## Cilia and flagella associated protein 20 (Cfap20), Rattus norvegicus [A0A0H2UI05]

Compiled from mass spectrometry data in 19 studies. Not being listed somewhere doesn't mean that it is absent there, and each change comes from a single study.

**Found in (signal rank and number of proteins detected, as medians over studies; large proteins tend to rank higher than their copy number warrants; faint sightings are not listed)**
  bone marrow mesenchymal stromal cells	#1100 of 7300 (1 study)
  R28 cells	#1300 of 4200 (1 study)
  cultured neuronal cells	#1700 of 6300 (1 study)
  INS-1E cells	#2300 of 10000 (1 study)
  testis	#1700 of 4400 (2 studies, 1300 to 2000)
  thymus	#1900 of 3800 (1 study)
  ovary	#1600 of 2400 (1 study)
  RCS cells	#2100 of 3400 (1 study)
  hippocampus	#3100 of 6800 (4 studies, 1400 to 3800)
  PC12 cells	#2400 of 3900 (1 study)
  INS-1 cells	#2600 of 4600 (1 study)
  frontal cortex	#3200 of 6700 (1 study)
  oligodendrocyte precursor cells	#2300 of 3400 (1 study)
  lung	#4400 of 7600 (2 studies, 3000 to 5900)
  neurointermediate lobe of pituitary	#4800 of 7000 (1 study)

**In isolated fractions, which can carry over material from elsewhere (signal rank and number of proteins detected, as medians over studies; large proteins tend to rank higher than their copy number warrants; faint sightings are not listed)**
  INS-1E cells, nucleus	#790 of 9300 (1 study)
  INS-1E cells, cytoplasm	#1600 of 6800 (1 study)
  INS-1E cells, membranes	#2500 of 9300 (1 study)

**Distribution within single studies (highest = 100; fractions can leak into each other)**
  testis 100, lung 29, kidney 19
  fractions of INS-1E cells: nucleus 100, cytoplasm 30, whole 17, membranes 14

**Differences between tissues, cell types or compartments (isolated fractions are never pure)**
  nucleus vs total lysate, in Rattus norvegicus INS-1E cells: 5.5× higher (n=3)
  testis vs kidney, in Rattus norvegicus: 5.4× higher (n=4)